Title: Homo sapiens FBL rRNA 2'-O-methyltransferase fibrillarin (entries 1 to 277 of 1109)

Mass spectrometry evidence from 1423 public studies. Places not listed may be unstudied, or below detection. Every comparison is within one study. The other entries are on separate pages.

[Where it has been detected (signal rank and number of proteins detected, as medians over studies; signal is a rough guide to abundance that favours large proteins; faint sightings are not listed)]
• OV231 cells [rank 29 of 7200 (1 study)]
• PEO1 cells [rank 44 of 6300 (1 study)]
• NIH:OVCAR-3 cells [rank 75 of 4900 (1 study)]
• MFM223 and MDA-MB-231 cells [rank 92 of 6900 (1 study)]
• Flp-In T-REx 293 cells [rank 120 of 8300 (1 study)]
• SNU-423 cells [rank 100 of 6600 (1 study)]
• IGROV1 cells [rank 94 of 5200 (1 study)]
• SK-MEL-2 cells [rank 110 of 6600 (1 study)]
• Hep3B2.1-7 cells [rank 110 of 6600 (1 study)]
• CD8+ CAR-T cells [rank 120 of 6400 (1 study)]
• peripheral blood leukocytes [rank 100 of 4100 (1 study)]
• acute myeloid leukemia cells [rank 100 of 4300 (1 study)]
• OVSAHO cells [rank 120 of 5000 (1 study)]
• OV81.2 cells [rank 150 of 7200 (1 study)]
• ES-2 cells [rank 120 of 4800 (1 study)]
• OMM2.3 cells [rank 100 of 3300 (1 study)]
• JHOC-5 cells [rank 160 of 6900 (2 studies, 150 to 160)]
• AML blasts [rank 140 of 5800 (2 studies, 68 to 220)]
• RCC4 cells [rank 150 of 6300 (1 study)]
• LP-1 cells [rank 180 of 8100 (1 study)]
• KYSE-270 cells [rank 180 of 8300 (1 study)]
• CaOV3 cells [rank 140 of 5000 (1 study)]
• LPS141 cells [rank 180 of 6600 (1 study)]
• OPM-2 cells [rank 190 of 8100 (1 study)]
• SU.86.86 cells [rank 190 of 7900 (1 study)]
• pancreatic cancer cells [rank 180 of 6300 (3 studies, 150 to 320)]
• iPSC-derived cardiac cells [rank 180 of 6800 (1 study)]
• Calu-3 cells [rank 200 of 7400 (2 studies, 180 to 210)]
• MEG-01 cells [rank 200 of 7300 (2 studies, 150 to 240)]
• peripheral blood AML blasts [rank 180 of 5500 (1 study)]
• CD34+ hematopoietic stem/progenitor cells [rank 200 of 7000 (1 study)]
• T-REx-293 cells [rank 200 of 7100 (2 studies, 160 to 250)]
• mobilized peripheral blood CD34+ cells [rank 230 of 8300 (1 study)]
• KURAMOCHI cells [rank 180 of 5100 (1 study)]
• chronic lymphocytic leukemia cells [rank 160 of 3800 (3 studies, 87 to 180)]
• trophectoderm-like cells [rank 250 of 8600 (1 study)]
• leukemic stem/progenitor cells [rank 240 of 7800 (1 study)]
• KM12SM cells [rank 220 of 6700 (1 study)]
• CD4+ CAR-T cells [rank 200 of 5100 (1 study)]
• CD3+ T cells [rank 160 of 3100 (1 study)]
• PSN1 cells [rank 280 of 8900 (1 study)]
• LS180 cells [rank 310 of 11000 (1 study)]
• MEL202 R625G-DEG cells [rank 260 of 7900 (1 study)]
• gastric cancer cell lines [rank 260 of 7500 (1 study)]
• TIG-3 cells [rank 250 of 6700 (1 study)]
• SNU-C5 cells (Homo sapiens with Escherichia coli) [rank 290 of 9100 (1 study)]
• CD4+CCR6+ T cells [rank 220 of 5000 (1 study)]
• SW620 cells [rank 220 of 5000 (6 studies, 200 to 560)]
• peripheral blood leukemia cells [rank 230 of 5600 (3 studies, 170 to 270)]
• naive T cells [rank 230 of 5400 (1 study)]
• SNU-C5 cells [rank 280 of 8000 (1 study)]
• memory T cells [rank 230 of 5500 (1 study)]
• induced regulatory T cells [rank 180 of 3500 (1 study)]
• T2 cells [rank 220 of 4700 (1 study)]
• SK-MEL-147 cells [rank 280 of 8000 (1 study)]
• SD-1 cells [rank 240 of 5700 (1 study)]
• BT40 cells [rank 220 of 4600 (1 study)]
• BE(2)-C cells [rank 240 of 5400 (2 studies, 87 to 390)]
• PLB-985 cells [rank 250 of 5900 (1 study)]
• D283 Med cells [rank 320 of 9600 (1 study)]
• IMR-90 cells [rank 290 of 7500 (1 study)]
• NCI-H23 cells [rank 250 of 5400 (2 studies, 100 to 390)]
• KM12C cells [rank 280 of 6800 (1 study)]
• HEL92.1.7 cells [rank 260 of 5800 (1 study)]
• T-ALL cells [rank 240 of 4800 (2 studies, 190 to 280)]
• N/TERT-1 keratinocytes [rank 290 of 6900 (1 study)]
• HT-29 cells [rank 290 of 7100 (6 studies, 170 to 1000)]
• Merkel cell carcinoma xenograft tumor (Homo sapiens with Mus musculus) [rank 360 of 11000 (1 study)]
• naive B cells [rank 200 of 3300 (2 studies, 200 to 210)]
• 451Lu cells [rank 220 of 4000 (1 study)]
• HD-MB03 cells [rank 230 of 4300 (2 studies, 180 to 280)]
• P12-ICHIKAWA cells [rank 200 of 3300 (1 study)]
• ACH-3P cells [rank 180 of 2600 (1 study)]
• endothelial colony forming cells [rank 320 of 8300 (1 study)]
• prostate cancer cells [rank 300 of 7100 (3 studies, 250 to 1100)]
• conventional CD4+ T cells [rank 200 of 3000 (1 study)]
• NCI-H929 cells [rank 330 of 8500 (1 study)]
• HEK293 Flp-In cells [rank 330 of 8400 (1 study)]
• JJN-3 cells [rank 330 of 8400 (1 study)]
• MD55A3 cells [rank 320 of 7700 (1 study)]
• H441 cells [rank 320 of 7600 (3 studies, 290 to 330)]
• KG-1 cells [rank 280 of 6000 (1 study)]
• OVCAR-3 cells [rank 320 of 7300 (3 studies, 35 to 410)]
• PEER cells [rank 220 of 3400 (1 study)]
• JeKo-1 cells [rank 280 of 5500 (1 study)]
• BLM cells [rank 330 of 7700 (1 study)]
• CCRF-CEM cells [rank 230 of 3600 (1 study)]
• AMO-1 cells [rank 240 of 3900 (2 studies, 170 to 300)]
• RS4;11 cells [rank 290 of 5800 (1 study)]
• A549 cells (Homo sapiens with Human adenovirus C serotype 5) [rank 290 of 5600 (1 study)]
• H460 cells [rank 270 of 4800 (2 studies, 140 to 390)]
• PANC-1 cells [rank 240 of 3800 (10 studies, middle half 150 to 330)]
• iPSC-derived midbrain progenitor cells [rank 320 of 6700 (1 study)]
• Flp-In 293 cells [rank 340 of 7700 (1 study)]
• LUHMES cells [rank 270 of 4700 (2 studies, 130 to 410)]
• embryo [rank 140 of 1200 (1 study)]
• Huh7 xenograft tumor (Homo sapiens with Mus musculus) [rank 260 of 4400 (1 study)]
• ME-1 cells [rank 300 of 5800 (1 study)]
• KG-1a cells [rank 300 of 6000 (1 study)]
• Calu-3 cells (Homo sapiens with Severe acute respiratory syndrome coronavirus 2) [rank 340 of 7400 (4 studies, 200 to 640)]
• SK-MEL-28 cells [rank 330 of 7000 (2 studies, 290 to 370)]
• SW480 cells [rank 320 of 6500 (9 studies, middle half 280 to 520)]
• 293T cells [rank 290 of 5400 (2 studies, 260 to 320)]
• 293T cells (Homo sapiens with Severe acute respiratory syndrome coronavirus 2) [rank 350 of 7600 (1 study)]
• proximal tubular epithelial cells [rank 320 of 6400 (1 study)]
• BxPC-3 cells [rank 230 of 3300 (3 studies, 230 to 510)]
• HPB-ALL cells [rank 230 of 3200 (1 study)]
• hESC-derived organoids [rank 340 of 7200 (1 study)]
• NCI-H1568 cells [rank 340 of 7200 (1 study)]
• imBMEP-A cells [rank 240 of 3500 (1 study)]
• A375R cells [rank 310 of 5600 (1 study)]
• SET-2 cells [rank 320 of 5900 (1 study)]
• CD4+ T cells [rank 300 of 5200 (4 studies, 45 to 450)]
• skin tumor [rank 330 of 6500 (1 study)]
• Ewing sarcoma cells [rank 360 of 7300 (1 study)]
• patient-derived tumoroids [rank 340 of 6600 (1 study)]
• SIG-M5 cells [rank 320 of 5800 (1 study)]
• RH36 cells [rank 280 of 4300 (1 study)]
• SK-HEP-1 cells [rank 260 of 3600 (1 study)]
• MOLT-16 cells [rank 250 of 3400 (1 study)]
• SK-N-BE(2)-C cells [rank 290 of 4700 (1 study)]
• bone marrow plasma cells [rank 300 of 4900 (2 studies, 140 to 460)]
• cultured cancer cells [rank 390 of 8300 (1 study)]
• fibroblasts (Homo sapiens with Human betaherpesvirus 5) [rank 350 of 6900 (1 study)]
• NBL-S cells [rank 270 of 3900 (1 study)]
• regulatory T cells [rank 240 of 3100 (1 study)]
• SKM-1 cells [rank 330 of 6000 (1 study)]
• hCMEC/D3 cells [rank 320 of 5500 (2 studies, 270 to 370)]
• CHLA-266 cells [rank 230 of 2700 (1 study)]
• HAP1 cells [rank 360 of 7000 (12 studies, middle half 280 to 510)]
• NCI-H2030 cells [rank 330 of 5600 (2 studies, 190 to 470)]
• 22Rv1 cells [rank 310 of 5100 (9 studies, middle half 270 to 470)]
• Huh7 cells (Homo sapiens with MERS coronavirus) [rank 360 of 6900 (1 study)]
• EOL-1 cells [rank 340 of 5900 (1 study)]
• intrahepatic cholangiocarcinoma cell lines [rank 230 of 2700 (1 study)]
• ALL-SIL cells [rank 260 of 3300 (1 study)]
• H4 cells [rank 320 of 5100 (1 study)]
• iPSC-derived podocytes [rank 260 of 3400 (1 study)]
• RKO cells [rank 320 of 5200 (9 studies, middle half 280 to 450)]
• thymus [rank 250 of 3100 (1 study)]
• HEK293T cells (Homo sapiens with Severe acute respiratory syndrome coronavirus 2) [rank 330 of 5200 (1 study)]
• induced pluripotent stem cells [rank 380 of 7000 (20 studies, middle half 280 to 530)]
• UT-7 cells [rank 350 of 5900 (1 study)]
• CD34+ bone marrow cells [rank 290 of 4100 (1 study)]
• OVCAR-8 cells [rank 360 of 6000 (3 studies, 270 to 540)]
• H1299 cells [rank 400 of 7300 (3 studies, 110 to 1800)]
• COR-L24 cells [rank 430 of 8500 (1 study)]
• A431 cells [rank 410 of 7900 (3 studies, 220 to 1300)]
• C3A cells [rank 270 of 3400 (1 study)]
• Burkitt lymphoma tumor [rank 320 of 4900 (1 study)]
• limbal epithelial stem cells [rank 300 of 4100 (1 study)]
• valve interstitial cells [rank 410 of 7600 (1 study)]
• diffuse intrinsic pontine glioma cells [rank 240 of 2600 (1 study)]
• exocrine pancreas [rank 360 of 5800 (2 studies, 320 to 400)]
• SW1463 cells [rank 440 of 8600 (1 study)]
• SK-N-BE(2) cells (Homo sapiens with Human alphaherpesvirus 3) [rank 360 of 5600 (1 study)]
• EA.hy926 cells [rank 420 of 7900 (2 studies, 320 to 530)]
• MM.1S cells [rank 350 of 5400 (7 studies, 130 to 1400)]
• kidney endothelial cells [rank 440 of 8500 (1 study)]
• QBI-293 cells [rank 410 of 7000 (1 study)]
• KMS-34 cells [rank 330 of 4700 (1 study)]
• activated CD4+ T cells [rank 290 of 3400 (1 study)]
• A549 cells (Homo sapiens with Influenza A virus) [rank 410 of 7100 (4 studies, 230 to 720)]
• cardiac microtissue [rank 280 of 3300 (1 study)]
• HEK293 cells [rank 360 of 5300 (54 studies, middle half 260 to 520)]
• HCT116 cells [rank 360 of 5300 (33 studies, middle half 270 to 540)]
• brain endothelial cells [rank 460 of 8500 (1 study)]
• HepG2 cells [rank 380 of 5800 (21 studies, middle half 230 to 540)]
• AGS cells [rank 360 of 5300 (3 studies, 260 to 630)]
• VM-Cub-1 cells [rank 240 of 2400 (1 study)]
• UM-UC-3 cells [rank 320 of 4100 (2 studies, 280 to 370)]
• KBM-7 cells [rank 440 of 7500 (1 study)]
• 1321N1 cells [rank 530 of 11000 (1 study)]
• HepAD38 cells [rank 340 of 4400 (1 study)]
• KARPAS-45 cells [rank 290 of 3400 (1 study)]
• OCI-AML5 cells [rank 390 of 5900 (1 study)]
• tumor pericytes [rank 380 of 5600 (1 study)]
• H1688 cells [rank 240 of 2200 (1 study)]
• HBEC3-KT cells [rank 350 of 4600 (1 study)]
• stem cell-derived cerebral organoids [rank 380 of 5600 (1 study)]
• lung endothelial cells [rank 480 of 8500 (1 study)]
• kidney organoids [rank 320 of 3800 (2 studies, 160 to 480)]
• A375 cells [rank 390 of 5800 (15 studies, middle half 300 to 460)]
• MOLM-13 cells [rank 360 of 4800 (4 studies, 100 to 740)]
• TEX cells [rank 430 of 6800 (1 study)]
• HSB-2 cells [rank 300 of 3300 (1 study)]
• SW480 and SW620 cells [rank 320 of 3700 (1 study)]
• cardiac endothelial cells [rank 480 of 8400 (1 study)]
• RPMI-8226 cells [rank 370 of 4900 (3 studies, 160 to 480)]
• NCI-H660 cells [rank 520 of 9500 (1 study)]
• SW48 cells [rank 310 of 3400 (1 study)]
• rectal cancer [rank 340 of 4000 (1 study)]
• RD cells [rank 470 of 7700 (2 studies, 440 to 500)]
• prostate cancer organoids [rank 450 of 7100 (1 study)]
• DLD-1 cells [rank 330 of 3800 (9 studies, middle half 310 to 410)]
• intermediate monocytes [rank 340 of 4100 (1 study)]
• VCaP cells [rank 420 of 6300 (2 studies, 290 to 560)]
• CuFi-5 cells [rank 330 of 3700 (1 study)]
• Huh7 cells [rank 450 of 6900 (13 studies, middle half 260 to 550)]
• LGG275 astrocytoma cells [rank 390 of 5300 (1 study)]
• Panc 10.05 cells [rank 400 of 5500 (1 study)]
• NLF cells [rank 320 of 3600 (1 study)]
• U1 cells (Homo sapiens with Human immunodeficiency virus 1) [rank 440 of 6400 (1 study)]
• NCI-H1650 cells [rank 310 of 3300 (1 study)]
• Ramos cells [rank 360 of 4500 (5 studies, 210 to 2200)]
• EGI-1 cells [rank 420 of 5800 (1 study)]
• cervical squamous cell carcinoma cells [rank 440 of 6300 (1 study)]
• SUIT-2.028 cells [rank 230 of 1700 (1 study)]
• CD8+ T cells [rank 270 of 2400 (4 studies, 210 to 500)]
• ML-2 cells [rank 420 of 5800 (1 study)]
• K562 cells [rank 420 of 5900 (24 studies, middle half 260 to 700)]
• HEL cells [rank 410 of 5500 (1 study)]
• HMy2.C1R cells [rank 490 of 7700 (1 study)]
• dentate gyrus [rank 390 of 4900 (1 study)]
• low-grade serous ovarian carcinoma cell lines [rank 420 of 5500 (1 study)]
• neural stem cells [rank 520 of 8400 (2 studies, 240 to 790)]
• SF188 cells [rank 300 of 2800 (1 study)]
• liver endothelial cells [rank 520 of 8400 (1 study)]
• NALM-6 cells [rank 510 of 8100 (1 study)]
• LNCaP AI cells [rank 460 of 6700 (1 study)]
• iPSC-derived cardiomyocyte differentiation culture [rank 380 of 4400 (1 study)]
• lymphoma cell lines [rank 540 of 9100 (1 study)]
• MO3.13 cells [rank 250 of 2000 (3 studies, 140 to 410)]
• A549 cells [rank 450 of 6200 (30 studies, middle half 360 to 680)]
• SCaBER cells [rank 420 of 5400 (1 study)]
• Kasumi-1 cells [rank 390 of 4500 (3 studies, 240 to 2500)]
• RD cells (Homo sapiens with Enterovirus A71) [rank 290 of 2600 (1 study)]
• MV4-11 cells [rank 460 of 6300 (6 studies, 260 to 1700)]
• HEK293T cells [rank 410 of 5100 (48 studies, middle half 320 to 1000)]
• WPMY-1 cells [rank 320 of 3100 (1 study)]
• vertebra bone marrow [rank 430 of 5400 (1 study)]
• C-28/I2 cells [rank 360 of 3800 (1 study)]
• colon cancer cells [rank 460 of 6100 (1 study)]
• H1792 cells [rank 310 of 2900 (1 study)]
• SH-SY5Y cells [rank 490 of 7100 (15 studies, middle half 410 to 810)]
• WaGa cells (Homo sapiens with Merkel cell polyomavirus) [rank 380 of 4200 (1 study)]
• LOUCY cells [rank 350 of 3600 (1 study)]
• brainstem organoids [rank 320 of 3000 (1 study)]
• IMR-32 cells [rank 330 of 3200 (1 study)]
• OCI-AML3 cells [rank 390 of 4300 (3 studies, 370 to 550)]
• double-positive cells [rank 450 of 5800 (1 study)]
• epidermis [rank 240 of 1600 (2 studies, 190 to 290)]
• cultured adipocytes [rank 460 of 6000 (1 study)]
• NCI-H1975 cells [rank 440 of 5500 (2 studies, 350 to 520)]
• glioma stem cells [rank 500 of 7000 (3 studies, 350 to 790)]
• MM6 cells [rank 460 of 5900 (1 study)]
• cultured breast cell line [rank 500 of 6900 (1 study)]
• blood outgrowth endothelial cells [rank 550 of 8300 (1 study)]
• A549-ACE2 cells (Homo sapiens with Severe acute respiratory syndrome-related coronavirus) [rank 460 of 5700 (1 study)]
• iPSC-derived astrocytes [rank 500 of 6800 (4 studies, 340 to 860)]
• iPSC-derived myoblasts [rank 460 of 5700 (1 study)]
• Jurkat cells [rank 430 of 5000 (18 studies, middle half 310 to 850)]
• LNCaP-abl cells [rank 260 of 1900 (1 study)]
• H9 embryonic stem cells [rank 410 of 4600 (1 study)]
• B cells [rank 330 of 2900 (3 studies, 210 to 610)]
• HUVEC-CS cells [rank 470 of 5900 (1 study)]
• HL-60 cells [rank 410 of 4600 (6 studies, 150 to 860)]
• SeAx cells [rank 360 of 3500 (1 study)]
• 143B cells [rank 410 of 4500 (1 study)]
• embryonic stem cells [rank 520 of 7100 (6 studies, 130 to 1300)]
• PC-3 cells [rank 470 of 5800 (10 studies, middle half 450 to 560)]
• lung adenocarcinoma cells [rank 520 of 7100 (2 studies, 140 to 900)]
• T cells [rank 380 of 3700 (7 studies, 220 to 1400)]
• pluripotent stem cells [rank 460 of 5600 (1 study)]
• A673 cells [rank 480 of 5900 (2 studies, 410 to 540)]
• A549-ACE2 cells [rank 470 of 5700 (3 studies, 340 to 540)]
• neurons [rank 470 of 5800 (1 study)]
• BEAS-2B cells [rank 450 of 5100 (2 studies, 290 to 610)]
• MIA PaCa-2 cells [rank 450 of 5100 (13 studies, middle half 280 to 510)]
• HUVEC [rank 500 of 6300 (6 studies, 360 to 740)]
• pericytes [rank 510 of 6500 (1 study)]
• cerebral organoids [rank 480 of 5700 (8 studies, middle half 330 to 800)]
• Expi293F cells [rank 370 of 3400 (1 study)]
• GAMG cells [rank 550 of 7400 (1 study)]
• A549-ACE2 cells (Homo sapiens with Severe acute respiratory syndrome coronavirus 2) [rank 480 of 5700 (3 studies, 400 to 540)]
• aortic smooth muscle cells [rank 460 of 5300 (1 study)]
• OCI-AML2 cells [rank 470 of 5200 (2 studies)]